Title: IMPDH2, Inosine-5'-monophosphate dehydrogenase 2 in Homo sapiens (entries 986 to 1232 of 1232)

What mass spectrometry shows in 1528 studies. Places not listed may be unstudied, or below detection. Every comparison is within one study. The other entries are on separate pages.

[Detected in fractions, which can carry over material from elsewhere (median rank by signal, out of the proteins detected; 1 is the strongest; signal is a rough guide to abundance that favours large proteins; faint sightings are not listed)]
• TOM-1 cells, cell surface | no. 600 of 2300 (1 study)
• AMO-1 cells, cell surface | no. 620 of 2400 (2 studies, 510 to 730)
• L363 cells, cell surface | no. 690 of 3000 (1 study)
• NCCIT cells, membranes | no. 750 of 3400 (1 study)
• HEK293 cells, mitochondria | no. 690 of 2900 (3 studies, 390 to 930)
• MDA-MB-231 cells, nucleus | no. 880 of 4600 (1 study)
• MCF10A cells, extracellular vesicles | no. 590 of 2100 (1 study)
• 16HBE14o- cells, microvesicles (Homo sapiens with Mycobacteroides abscessus) | no. 880 of 4500 (1 study)
• colorectal cancer cell lines, culture medium | no. 850 of 4100 (1 study)
• HUVEC, culture medium | no. 750 of 3100 (1 study)
• NB-EBC1 cells, plasma membrane | no. 960 of 5000 (1 study)
• RS4;11 cells, cell surface | no. 710 of 2600 (1 study)
• bronchial epithelial cells, mucus | no. 870 of 4000 (1 study)
• cancer-associated fibroblasts, culture medium | no. 880 of 4100 (1 study)
• colorectal cancer organoids, culture medium | no. 850 of 3700 (1 study)
• HEK293T cells, mitochondria | no. 740 of 2800 (1 study)
• BV-173 cells, cell surface | no. 710 of 2500 (1 study)
• ASC52telo cells, extracellular vesicles | no. 860 of 3700 (1 study)
• PC-3 cells, membranes | no. 980 of 4600 (1 study)
• HNSCC cell lines, culture medium | no. 800 of 3000 (1 study)
• nasal epithelial cells, mucus | no. 980 of 4000 (1 study)
• fibroblasts, mitochondria-enriched membranes | no. 880 of 3100 (1 study)
• SK-N-BE(2)-C cells, plasma membrane | no. 1200 of 4900 (1 study)
• Kelly cells, plasma membrane | no. 990 of 3400 (1 study)
• metastatic melanoma tissue, extracellular vesicles | no. 1300 of 6000 (1 study)
• SH-SY5Y cells, plasma membrane | no. 1200 of 4600 (1 study)
• HBEC34-KT cells, culture medium | no. 1300 of 5000 (1 study)
• rhabdomyosarcoma cells, membranes | no. 1300 of 4500 (1 study)
• neuroblastoma xenograft, plasma membrane | no. 1300 of 4400 (1 study)
• NBL-S cells, plasma membrane | no. 1400 of 4800 (1 study)
• IMR-90 cells, insoluble fraction | no. 1900 of 7300 (1 study)

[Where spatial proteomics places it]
• cytosol | U2OS cells, HEK293 cells, THP-1 cells, HaCaT cells, A549 cells
• dense cytosol | MRC-5 cells, fibroblasts

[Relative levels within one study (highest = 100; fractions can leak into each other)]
• haematopoietic and lymphoid cancer cell lines 100, prostate cancer cell lines 53, skin cancer cell lines 44, autonomic ganglia cancer cell lines 43, down to biliary tract cancer cell lines 22
• MDA-MB-453 cells 100, HCC1599 cells 78, MDA-MB-231 cells 75, HCC2157 cells 67, down to MDA-MB-468 cells 51
• induced pluripotent stem cells 100, neural progenitor cells 48, cortical neurons 26
• liver sinusoidal endothelial cells 100, hepatic stellate cells 71, Kupffer cells 68, hepatocytes 19
• induced pluripotent stem cells 100, HT-29 cells 75, RKO cells 57
• Caki-1 cells 100, Caki-2 cells 95, ECRF24 cells 95, ACHN cells 77, down to A-498 cells 39
• SEM cells cell surface 100, TOM-1 cells cell surface 97, SUP-B15 cells cell surface 95, RS4;11 cells cell surface 84, down to KOPN-8 cells cell surface 22
• Kasumi-1 cells 100, HL-60 cells 97, ME-1 cells 97, OCI-AML3 cells 86, down to UT-7 cells 29
• A375 cells 100, RPMI-7951 cells 57, SH-4 cells 42, G-361 cells 41, down to SK-MEL-3 cells 22
• 2102Ep cells 100, embryonic stem cells 96, foreskin fibroblasts 45
• lateral ganglionic eminence 100, medial ganglionic eminence 97, dorsal subventricular zone 84, cerebral cortex 65, down to subplate 34
• fractions of trophectoderm stem cells: whole 100, extracellular vesicles 96, nanovesicles 3
• U2OS cells 100, HCT116 cells 82, HEK293T cells 73, RPE1 cells 55
• HLE cells 100, HLF cells 78, HuH-1 cells 68, HuH-6 cells 54, down to SNU-387 cells 27
• SK-MEL-2 cells 100, NCI-H1975 cells 99, SK-MEL-147 cells 93, BLM cells 86, down to MCF7 cells 38
• U266 cells extracellular vesicles 100, H929 cells extracellular vesicles 55, MM.1S cells extracellular vesicles 40
• SW1990 cells 100, Panc 10.05 cells 47, AsPC-1 cells 47, MIA PaCa-2 cells 37, down to PANC-1 cells 27
• HLE cells 100, HLF cells 78, HuH-1 cells 68, Huh-6 cells 55, down to SNU-387 cells 27
• NCI-H1975 cells culture medium 100, NCI-H1437 cells culture medium 49, NCI-H23 cells culture medium 42
• GIN28 cells 100, astrocytes 48, GIN31 cells 43, GIN8 cells 37
• GIN28 cells membranes 100, astrocytes membranes 50, GIN8 cells membranes 41, GIN31 cells membranes 40
• PANC-1 cells 100, PANC-1 and stellate cell co-culture 81, pancreatic stellate cells 21
• PANC-1 cells 100, PANC-1 and stellate cell co-culture 96, pancreatic stellate cells 40
• ES-2 cells 100, OVSAHO cells 77, A2780 cells 64, IGROV1 cells 61, down to SK-OV-3 cells 25
• fractions of neural stem cells: cytosol 100, whole 72, nucleus 25
• fractions of HEK293T cells: microsomes 100, REEP5-positive ER membrane vesicles 28, whole 24
• fractions of HEK293T cells: microsomes 100, SEC61b-positive ER membrane vesicles 34, whole 27
• fractions of MDA-MB-231 cells: small extracellular vesicles 100, blebbisomes 100, motile vesicles 91, large extracellular vesicles 38

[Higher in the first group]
• human 22Rv1 prostate cancer cells vs human RWPE-1 benign prostate epithelial cells | 22Rv1 prostate cancer cells vs benign RWPE-1 cells, both in MEM | 2.9-fold (n=3)
• primary B cells isolated from human peripheral blood and cultured | EBV infection (2 days) vs uninfected | 1.7-fold (n=3)
• primary B cells isolated from human peripheral blood and cultured | EBV infection (4 days) vs uninfected | 2.4-fold (n=3)
• primary B cells isolated from human peripheral blood and cultured | EBV infection (7 days) vs uninfected | 2-fold (n=3)
• primary B cells isolated from human peripheral blood and cultured | EBV infection (14 days) vs uninfected | 1.5-fold (n=3)
• primary B cells isolated from human peripheral blood and cultured | EBV infection (28 days) vs uninfected | 1.4-fold (n=3)
• large extracellular vesicles isolated from blood plasma of healthy adults | 7 days storage vs immediate processing, citrate tube | 10-fold (n=3)
• human Calu-3 cells | SARS-CoV-2 infection (24 h) vs mock | 2-fold (n=3)
• primary chronic lymphocytic leukemia B cells from peripheral blood of patients, cultured ex vivo | 48 h after BCR stimulation vs before stimulation | 1.9-fold (n=6)
• primary chronic lymphocytic leukemia B cells from peripheral blood of patients, cultured ex vivo | 96 h after BCR stimulation vs before stimulation | 2.4-fold (n=6)
• colon tissue from colorectal cancer patients | colorectal cancer tumor vs adjacent normal tissue | 1.8-fold (n=45)
• colorectal adenocarcinoma tissue of colorectal cancer patients vs colonic mucosa of colorectal cancer patients | colorectal adenocarcinoma vs matched benign colonic mucosa | 1.6-fold (n=15)
• laser-microdissected epithelial cells from human fallopian tube lesions and high-grade serous carcinoma | STIL vs FOXJ1-negative epithelium | 1.6-fold (n=8)
• laser-microdissected epithelial cells from human fallopian tube lesions and high-grade serous carcinoma | invasive carcinoma vs FOXJ1-negative epithelium | 1.5-fold (n=6)
• culture medium of human HaCaT keratinocytes | V8 protease (24 h) vs vehicle control | 2.8-fold (n=5)
• crude chromatin fraction of human HEK293 cells | heat shock vs control | 1.5-fold (n=3)
• crude chromatin fraction of human HEK293 cells | heat shock followed by recovery vs control | 1.8-fold (n=3)
• mitochondria isolated from human HEK293 cells | GTPBP8 knockout vs wild type | 2-fold (n=3)
• human HEK293 cells | MVO26630 (AEP inhibitor, 24 h) vs untreated | 1.6-fold (n=3)
• human HEK293T cells | miR-34a vs negative control siRNA | 1.8-fold (n=5)
• human HEK293T cells | abasic-modified miR-34a vs negative control siRNA | 1.9-fold (n=5)
• immature hepatocytes (day 16 of differentiation) derived from human embryonic stem cells | HNF4A DNA-binding domain deletion vs wild type, at day 16 | 1.5-fold (n=4)
• human Huh7 hepatoma cells | MERS-CoV infection (24 h) vs mock | 1.4-fold (n=3)
• human induced pluripotent stem cells 201B7 vs human dermal fibroblasts HDF1388 in culture | iPSC 201B7 vs parental dermal fibroblasts | 2-fold (n=3)
• laser-microdissected inner epidermis (excluding stratum corneum) of human skin biopsies | lesional vs non-lesional skin of psoriasis patients | 1.6-fold (n=8)
• laser-microdissected inner epidermis (excluding stratum corneum) of human skin biopsies | lesional psoriasis skin vs healthy control skin | 1.8-fold (n=8)
• human K029A melanoma cells | chronic BRAF-inhibitor resistant vs parental, both DMSO-treated | 1.8-fold (n=3)
• human LNCaP prostate cancer cells vs human RWPE-1 benign prostate epithelial cells | LNCaP prostate cancer cells vs benign RWPE-1 cells, both in MEM | 2.5-fold (n=3)
• mitochondria isolated from human MOLM-13 Cas9-expressing leukemia cells | COX4I1 sgRNA vs control sgRNA | 1.3-fold (n=3)
• human induced pluripotent stem cell-derived retinal pigment epithelium monolayers | 48 h after enzymatic dissociation vs undissociated monolayer | 1.5-fold (n=3)
• in vitro differentiated human SGBS adipocytes | 10 µM TBBPA vs DMSO (8 days) | 1.6-fold (n=4)
• skin tape strips from adults with moderate-to-severe atopic dermatitis, abrocitinib arm | abrocitinib 4 weeks vs before treatment, lesional skin | 1.7-fold (n=11)
• formalin-fixed paraffin-embedded soft tissue sarcoma tumours from patients | synovial sarcoma vs undifferentiated pleomorphic sarcoma | 1.8-fold (n=8)
• sonicate fluid from arthroplasty components removed at revision surgery from people | periprosthetic joint infection vs non-infectious arthroplasty failure | 5-fold (n=24)
• laser-microdissected grey matter of temporal cortex from human post-mortem brain | semantic dementia vs non-demented controls | 1.6-fold (n=22)
• culture supernatant of human THP-1 cells | TNF plus cycloheximide (4 h) vs before treatment | 1.9-fold (n=4)
• extracellular vesicles from human U266 multiple myeloma cells vs extracellular vesicles from human MM.1s multiple myeloma cells | U266 EVs vs MM.1s EVs | 2.5-fold (n=3)
• culture supernatant of human U937 cells | TNF plus Smac mimetic plus IDN-6556 (7 h) vs untreated | 1.7-fold (n=4)
• human WERI-RB1 retinoblastoma cells | etoposide-resistant WERI-ETOR vs parental WERI-RB1 | 1.7-fold (n=5)
• secreted proteins in culture medium of human WI-26 fibroblasts | GRASP55 knockout vs wild type | 1.9-fold (n=4)

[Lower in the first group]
• human A1847 ovarian cancer cells | dBET6-resistant vs parental | 1.7-fold (n=4)
• human ASC/TERT1 adipose-derived mesenchymal stem cells carrying an empty vector | osteogenic induction for 14 days vs growth medium (day 0), mock control cells | 2-fold (n=3)
• human ASC/TERT1 adipose-derived mesenchymal stem cells carrying a control shRNA vector | osteogenic induction for 14 days vs growth medium (day 0), control shRNA cells | 1.5-fold (n=3)
• human bone marrow-derived mesenchymal stromal cells expanded in culture | adipogenic differentiation (14 days) vs undifferentiated | 2.2-fold (n=5)
• engineered cardiac microtissues from human embryonic stem cell-derived cardiomyocytes and fibroblasts | hESC-macrophage engraftment vs no macrophages, day 14 | 1.7-fold (n=9)
• human cerebral organoids derived from stem cells | day 25 vs day 0 of differentiation | 1.5-fold (n=4)
• human cerebral organoids derived from stem cells | day 43 vs day 0 of differentiation | 1.4-fold (n=4)
• human cerebral organoids derived from stem cells | day 70 vs day 0 of differentiation | 1.7-fold (n=4)
• human cerebral organoids derived from stem cells | day 120 vs day 0 of differentiation | 1.7-fold (n=4)
• human CHLA-10 Ewing sarcoma cells with doxycycline-inducible EWSR1-FLI1 shRNA | doxycycline-induced EWSR1-FLI1 knockdown vs untreated | 1.7-fold (n=3)
• cortical neurons differentiated from human induced pluripotent stem cells vs neural progenitor cells differentiated from human induced pluripotent stem cells | neurons vs neural progenitor cells | 1.9-fold (n=6)
• 10-week cortical organoids differentiated from human induced pluripotent stem cells vs human induced pluripotent stem cells (UCLiOO017-A-1 line) | cortical organoids (IDMA medium) vs undifferentiated iPSCs | 1.8-fold (n=3)
• 10-week cortical organoids differentiated from human induced pluripotent stem cells vs human induced pluripotent stem cells (UCLiOO017-A-1 line) | cortical organoids (BrainPhys medium) vs undifferentiated iPSCs | 1.9-fold (n=3)
• CT5-3hTERT cancer-associated fibroblast spheroids | omipalisib vs DMSO | 1.6-fold (n=3)
• cultured human cells | STM METTL3 inhibitor vs DMSO | 1.4-fold (n=4)
• human neocortex-derived neuroepithelial stem cell cultures | 90 days of differentiation vs undifferentiated stem cells | 2.1-fold (n=3)
• adipocytes differentiated in culture from stromal vascular fraction cells of human subcutaneous adipose tissue | rosiglitazone vs solvent control | 1.7-fold (n=7)
• conditioned medium of human DiFi colorectal cancer cells | 3D bioreactor vs 2D plate culture, exomeres | 5.5-fold (n=3)
• conditioned medium of human DiFi colorectal cancer cells | 3D bioreactor vs 2D plate culture, supermeres | quantified only in Supermere 2D (n=3)
• embryoid bodies differentiated from human hi12 iPSCs vs human hi12 induced pluripotent stem cells | embryoid bodies vs iPSCs | 1.4-fold (n=3)
• embryoid bodies differentiated from human H9 embryonic stem cells vs human H9 embryonic stem cells | embryoid body differentiation vs undifferentiated stem cells | 1.4-fold (n=3)
• FACS-sorted erythroid cells from in vitro differentiation of human CD34+ hematopoietic stem and progenitor cells | orthochromatic stage vs polychromatophilic stage | 1.9-fold (n=4)
• human EW-3 Ewing sarcoma cells with doxycycline-inducible EWSR1-ERG shRNA | doxycycline-induced EWSR1-ERG knockdown vs untreated | 1.6-fold (n=3)
• human GSC456 glioblastoma stem cells | YRDC knockdown vs control knockdown, both in high threonine medium | 1.5-fold (n=4)
• human HCC827 lung adenocarcinoma cells | gefitinib-resistant HCC827/GR vs parental HCC827 | 4.7-fold (n=3)
• human HEK293 cells | MRPS31 knockout vs wild type | 1.8-fold (n=4)
• human induced pluripotent stem cells undergoing hepatogenic differentiation | day 12 of hepatogenic differentiation vs day 0 undifferentiated | 2.6-fold (n=4)
• human induced pluripotent stem cells undergoing hepatogenic differentiation | day 12 of HC3X differentiation vs day 0 undifferentiated | 3.9-fold (n=4)
• human induced pluripotent stem cells undergoing hepatogenic differentiation | day 20 of HC3X differentiation vs day 0 undifferentiated | 5.3-fold (n=4)
• human HFF-1 foreskin fibroblasts | HCMV infection (72 h) vs mock, in wild-type cells | 1.6-fold (n=4)
• human HFF-1 foreskin fibroblasts | HCMV infection (48 h) vs mock, in ZAP knockout cells | 1.6-fold (n=4)
• human hTERT RPE-1 retinal pigment epithelial cells | ionizing radiation-induced senescence vs proliferating cells | 1.9-fold (n=4)
• human imBMEP-A immortalized bone marrow erythroid progenitor cells | day 7 vs day 0 of differentiation | 4-fold (n=8)
• induced hepatocytes differentiated from human iPSCs in culture vs human induced pluripotent stem cells | induced hepatocytes vs iPSCs, both control | 2.4-fold (n=5)
• human hiPSC-derived Ngn2-induced neurons vs human hiPSCs | Ngn2-induced neurons (18 days) vs hiPSCs | 3.4-fold (n=2)
• H9 human embryonic stem cells differentiating into induced neurons by NGN2 induction | day 2 vs day 0 of neuronal differentiation | 1.4-fold (n=2)
• H9 human embryonic stem cells differentiating into induced neurons by NGN2 induction | day 4 vs day 0 of neuronal differentiation | 1.9-fold (n=2)
• H9 human embryonic stem cells differentiating into induced neurons by NGN2 induction | day 6 vs day 0 of neuronal differentiation | 2.3-fold (n=2)
• H9 human embryonic stem cells differentiating into induced neurons by NGN2 induction | day 8 vs day 0 of neuronal differentiation | 2.7-fold (n=2); this study has 2 more such comparisons
• human iPSC-derived NGN2-induced glial-free excitatory neurons (igNeurons) differentiated from iPSCs | 9 days of differentiation vs undifferentiated iPSCs | 2.8-fold (n=3)
• human iPSC-derived NGN2-induced glial-free excitatory neurons (igNeurons) differentiated from iPSCs | day 40 neurons vs undifferentiated iPSCs | 5-fold (n=3)
• human iPSC-derived cells carrying doxycycline-inducible NGN2, cultured feeder-free | day 7 of neuronal induction vs undifferentiated iPSCs | 1.7-fold (n=3)
• human iPSC-derived cells carrying doxycycline-inducible NGN2, cultured feeder-free | day 14 of neuronal induction vs undifferentiated iPSCs | 1.6-fold (n=3)
• human iPSC-derived cardiomyocytes | day 60 vs day 5 of maturation, cTnC D65A mutant | 1.7-fold (n=3)
• human induced pluripotent stem cells differentiated into keratinocytes in culture | day 17 of differentiation vs day 0 | 2.4-fold (n=5)
• human KOLF2.1J iPSCs differentiated into neurons in culture | day 3 of neuronal differentiation vs undifferentiated iPSCs | 1.8-fold (n=5)
• human KOLF2.1J iPSCs differentiated into neurons in culture | day 7 of neuronal differentiation vs undifferentiated iPSCs | 2.6-fold (n=5)
• human KOLF2.1J iPSCs differentiated into neurons in culture | day 10 of neuronal differentiation vs undifferentiated iPSCs | 2.8-fold (n=5)
• human KOLF2.1J iPSCs differentiated into neurons in culture | day 14 of neuronal differentiation vs undifferentiated iPSCs | 3.3-fold (n=5); this study has 2 more such comparisons
• human NGN3-inducible iPSC-derived neurons (NGN3m line) differentiated in culture | day 5 vs day 0 of doxycycline-induced NGN3 differentiation | 1.7-fold (n=3)
• human Ff-I01 iPSCs differentiated into hepatocyte-like cells in 2D culture | day 7 of differentiation vs day 0 iPSCs | 2.2-fold (n=3)
• human Ff-I01 iPSCs differentiated into hepatocyte-like cells in 2D culture | day 9 of differentiation vs day 0 iPSCs | 2.5-fold (n=3)
• human Ff-I01 iPSCs differentiated into hepatocyte-like cells in 2D culture | day 11 of differentiation vs day 0 iPSCs | 3-fold (n=3)
• human Ff-I01 iPSCs differentiated into hepatocyte-like cells in 2D culture | day 13 of differentiation vs day 0 iPSCs | 3.7-fold (n=3); this study has 2 more such comparisons
• human jejunal enteroids derived from adult stem cells | basal-out suspension culture vs Matrigel culture, both in differentiation medium for 6 days | 2.4-fold (n=4)
• human jejunal enteroids derived from adult stem cells | apical-out suspension culture vs Matrigel culture, both in differentiation medium for 6 days | 9.3-fold (n=4)
• human JMSU1 bladder cancer cells | erdafitinib-resistant vs parental | 1.5-fold (n=3)
• human K562 cells with SNORD127 gene inactivated | PMA vs untreated, in SNORD127-inactivated cells | 1.8-fold (n=3)
• human K562 cells with SNORD91A gene inactivated | PMA vs untreated, in SNORD91A-inactivated cells | 1.5-fold (n=4)
• immortalized human KM155C25 skeletal muscle satellite cells | differentiation day 1 (24 h) vs proliferating myoblasts (day -1) | 1.4-fold (n=3)
• immortalized human KM155C25 skeletal muscle satellite cells | differentiation day 2 (48 h) vs proliferating myoblasts (day -1) | 1.4-fold (n=3)
• immortalized human KM155C25 skeletal muscle satellite cells | differentiation day 3 (72 h) vs proliferating myoblasts (day -1) | 1.4-fold (n=3)
• immortalized human KM155C25 skeletal muscle satellite cells | differentiation day 4 (96 h) vs proliferating myoblasts (day -1) | 1.4-fold (n=3)
• human LNCaP cells grown in charcoal-stripped serum medium | 10 nM R1881 vs ethanol vehicle | 2.6-fold (n=3)
• human LUHMES cells differentiated towards neurons in culture | day 15 of differentiation vs day 0, wild type | 2.9-fold (n=3)
• insoluble fraction of human MB135 myoblasts with inducible PABPN1 Ala16 | doxycycline-induced expanded PABPN1 (Ala16) vs vehicle | 2.4-fold (n=3)
• human MCF7 breast cancer cells | STARD7 shRNA knockdown vs control shRNA | 1.6-fold (n=3)
• human MDA-MB-231 breast cancer cells | NEDD4 siRNA knockdown vs control siRNA | 1.3-fold (n=3)
• human MDA-MB-231 breast cancer cells | palbociclib (7 days) vs DMSO, in serum-containing medium | 2.5-fold (n=2)
• human MDA-MB-231 breast cancer cells | palbociclib (7 days) vs DMSO, serum-free medium for the last 24 h | 1.9-fold (n=3)
• serum-free culture medium of human MDA-MB-231 breast cancer cells | palbociclib (7 days) vs DMSO | 1.4-fold (n=3)
• human MHH-ES-1 Ewing sarcoma cells with doxycycline-inducible EWSR1-FLI1 shRNA | doxycycline-induced EWSR1-FLI1 knockdown vs untreated | 2.3-fold (n=3)
• human MO3.13 oligodendroglial cell line | PMA (96 h) vs untreated | 1.5-fold (n=3)
• mitochondria isolated from COX4I1-knockout human MOLM-13 leukemia cells | wild-type COX4I1 cDNA vs empty vector | 1.4-fold (n=3)
• human iPSC-derived patterned motor neurons | differentiation time point 10 vs time point 1 | 2-fold (n=2)
• human NB1 neuroblastoma cells | ALKAL2 with lorlatinib vs ALKAL2 alone, 24 h | 1.4-fold (n=2)
• neural progenitor cells differentiated from human induced pluripotent stem cells vs human induced pluripotent stem cells | neural progenitor cells vs pluripotent stem cells | 2.1-fold (n=6)
• human OMM2.5 uveal melanoma cells expressing Cas9 with a doxycycline-inducible CDS2 sgRNA | doxycycline-induced CDS2 knockout vs DMSO vehicle | 1.5-fold (n=3)
• human PaTu-8902 pancreatic cancer cells | 5 uM brequinar (24 h) vs DMSO | 1.4-fold (n=3)
• human PaTu-8902 pancreatic cancer cells | 500 nM brequinar (7 days) vs DMSO | 2.2-fold (n=3)
• human PaTu-8902 pancreatic cancer cells | 5 uM brequinar (7 days) vs DMSO | 1.6-fold (n=3)
• human RD-ES Ewing sarcoma cells with doxycycline-inducible EWSR1-FLI1 shRNA | doxycycline-induced EWSR1-FLI1 knockdown vs untreated | 2.4-fold (n=3)
• human ReNcell neural stem cells differentiated into neurons | day 3 vs day 0 of neuronal induction, 2D culture | 1.4-fold (n=2)
• human ReNcell neural stem cells differentiated into neurons | day 8 vs day 0 of neuronal induction, 2D culture | 1.5-fold (n=2)
• human RPE1 cells arrested in G1 with palbociclib | palbociclib 6 days vs 2 days | 1.5-fold (n=3)
• human SH-SY5Y neuroblastoma cells | retinoic acid (7 days) vs vehicle | 1.8-fold (n=3)
• human SK-ES-1 Ewing sarcoma cells with doxycycline-inducible EWSR1-FLI1 shRNA | doxycycline-induced EWSR1-FLI1 knockdown vs untreated | 1.6-fold (n=3)
• human pluripotent stem cells differentiating into cerebral organoids | 4 days vs 0 min of differentiation | 1.3-fold (n=4)
• human pluripotent stem cells differentiating into cerebral organoids | 8 days vs 0 min of differentiation | 1.5-fold (n=4)
• patient-derived SU-DIPGXIII diffuse midline glioma cells | FB23-2 (8 µM, 24 h) vs DMSO | 2-fold (n=3)
• human SUM159 breast cancer cells | MZ1-resistant vs parental | 1.6-fold (n=4)
• PMA-differentiated human THP-1 macrophages vs human THP-1 cells | PMA-differentiated M0 macrophages vs undifferentiated THP-1 monocytes | 1.9-fold (n=3)
• human U1 promonocytic cells latently infected with HIV-1 | prostratin vs untreated | 1.3-fold (n=3)
• human WaGa Merkel cell carcinoma cells | TA shRNA knockdown vs no knockdown, both with doxycycline for 9 days | 1.6-fold (n=3)
• human WaGa Merkel cell carcinoma cells | TA shRNA knockdown vs wild type (10 days) | 1.6-fold (n=3)

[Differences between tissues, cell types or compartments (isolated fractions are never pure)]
• Homo sapiens | embryonal carcinoma cells vs foreskin fibroblasts | 2.4-fold higher (n=3)
• Homo sapiens A549 cells | late vs early endosomes, infected without amphotericin B | 1.7-fold higher (n=3)
• Homo sapiens CD4+ T cells | nucleus vs cytosol, resting cells | 1.4-fold lower (n=3)
• Homo sapiens CD4+ T cells | membrane/organelle fraction vs cytosol, resting cells | 1.9-fold lower (n=3)
• Homo sapiens | CD8+ T cells vs B cells | 1.8-fold lower (n=4)
• Homo sapiens cultured cells | nucleus vs cytoplasm in mock-infected cells | 2.2-fold lower (n=4)
• conditioned medium of human DiFi colorectal cancer cells | supermeres vs extracellular vesicle pellet, 2D culture | 3.4-fold lower (n=3)
• conditioned medium of human DiFi colorectal cancer cells | exomeres vs extracellular vesicle pellet, 3D culture | 6.6-fold lower (n=3)
• conditioned medium of human DiFi colorectal cancer cells | supermeres vs extracellular vesicle pellet, 3D culture | quantified only in EV pellet 3D (n=3)
• Homo sapiens | embryonic stem cells vs foreskin fibroblasts | 2.2-fold higher (n=3)
• laser-capture microdissected formalin-fixed lung tissue from humans | fibroblastic foci vs IPF alveoli | 1.5-fold higher (n=12)
• Homo sapiens | fibroblasts vs iPSCs | 1.5-fold lower (n=3)
• Homo sapiens foreskin fibroblasts | nuclear vs cytoplasmic fraction, mock-infected | 6.9-fold lower (n=3)
• Homo sapiens | HCT116 vs HCT15 cells, both with BSA vehicle | 1.7-fold higher (n=6)
• Homo sapiens HEK293F cells | nuclear fraction vs cytoplasmic fraction | 10-fold lower (n=4)
• human HEK293T cells expressing cleavable epitope-tagged REEP5 | microsomes vs cell lysate | 3.9-fold higher (n=3)
• human HEK293T cells expressing cleavable epitope-tagged SEC61b | microsomes vs cell lysate | 3.5-fold higher (n=3)
• Homo sapiens | hepatic stellate cells vs hepatocytes | 3.7-fold higher (n=3)
• Homo sapiens | HLE cells vs PH5CH hepatocytes | 2.7-fold higher (n=3)
• Homo sapiens | HT-29 cells vs iPSCs | 1.3-fold lower (n=3)
• Homo sapiens | Huh-7 Lunet hepatoma cells vs HEK293 cells | 1.6-fold lower (n=4)
• Homo sapiens | HUVECs vs iPSCs | 1.9-fold lower (n=3)
• extracellular vesicles from conditioned medium of human Jurkat cells | 100,000 g pellet vs 10,000 g pellet | 3.1-fold lower (n=3)
• Homo sapiens | KURAMOCHI vs NIHOVCAR3 cells | 1.5-fold higher (n=6)
• Homo sapiens | liver sinusoidal endothelial cells vs hepatocytes | 4.8-fold higher (n=3)
• Homo sapiens | MCF-7 vs HEK293 cells | 2.2-fold lower (n=3)
• Homo sapiens | monocytes vs CD8+ T cells | 2.2-fold higher (n=4)
• human neural stem cells | nucleus vs whole cell input | 2.8-fold lower (n=4)
• human neural stem cells | nucleus vs cytosol | 3.9-fold lower (n=4)
• Homo sapiens | islets vs exocrine tissue, non-pregnant | 1.7-fold lower (n=6)
• Homo sapiens | PC3 vs 22RV1 cells, both vehicle controls in full medium | 2.2-fold higher (n=2)
• Homo sapiens | RKO cells vs iPSCs | 1.8-fold lower (n=3)
• Homo sapiens | SCC-25 cells vs HSC-6 cells | 3-fold lower (n=3)
• human SW480 colorectal cancer cells | small extracellular vesicles vs cell lysate | 1.8-fold lower (n=3)
• human SW480 colorectal cancer cells | small membrane-bound remnants vs cell lysate | 2.3-fold higher (n=3)
• human SW620 colorectal cancer cells | small extracellular vesicles vs cell lysate | 4-fold lower (n=3)
• human SW620 colorectal cancer cells | large extracellular vesicles vs cell lysate | 1.6-fold lower (n=3)
• Homo sapiens trophectoderm stem cells | extruded nanovesicles vs whole cell lysate | 31-fold lower (n=5)

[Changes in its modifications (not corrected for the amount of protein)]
• K109 acetylation (P12268): human HAP1 cells | HDAC3 knockout with catalytically inactive HDAC3 vs wild type | 1.5-fold lower (n=3)
• K238 acetylation (P12268): human HAP1 cells | HDAC3 knockout with catalytically inactive HDAC3 vs wild type | 1.3-fold lower (n=3)
• K242 ubiquitylation (GlyGly on lysine) (P12268): left atrial appendage tissue of patients undergoing cardiac valve surgery | atrial fibrillation vs sinus rhythm | 1.7-fold higher (n=3)
• K257 acetylation (P12268): human HAP1 cells | HDAC3 knockout with catalytically inactive HDAC3 vs wild type | 1.4-fold lower (n=3)
• K293 acetylation (P12268): human HAP1 cells | HDAC3 knockout with catalytically inactive HDAC3 vs wild type | 1.7-fold lower (n=3)
• K436 acetylation (P12268): human HAP1 cells | HDAC3 knockout with catalytically inactive HDAC3 vs wild type | 1.3-fold lower (n=3)
• K450 acetylation (P12268): human HAP1 cells | HDAC3 knockout with catalytically inactive HDAC3 vs wild type | 2.1-fold lower (n=3)
• K511 acetylation (P12268): human HAP1 cells | HDAC3 knockout with catalytically inactive HDAC3 vs wild type | 1.4-fold lower (n=3)
• S122 phosphorylation (P12268): human RPE-1 retinal pigment epithelial cells | kinase-dead DYRK1A(K188R)-SFB vs wild-type DYRK1A-SFB overexpression | 2-fold higher (n=4)
• S122 phosphorylation (P12268): human pluripotent stem cells differentiating into cerebral organoids | 4 days vs 0 min of differentiation | 1.5-fold lower (n=4)
• S122 phosphorylation (P12268): human pluripotent stem cells differentiating into cerebral organoids | 8 days vs 0 min of differentiation | 1.6-fold lower (n=4)
• S160 phosphorylation (P12268): differentiated human SGBS adipocytes at day 12 vs human SGBS preadipocytes | differentiated adipocytes (solvent) vs preadipocytes | 14-fold lower (n=4)
• S416 phosphorylation (P12268): human pluripotent stem cells differentiating into cerebral organoids | 8 days vs 0 min of differentiation | 1.4-fold lower (n=4)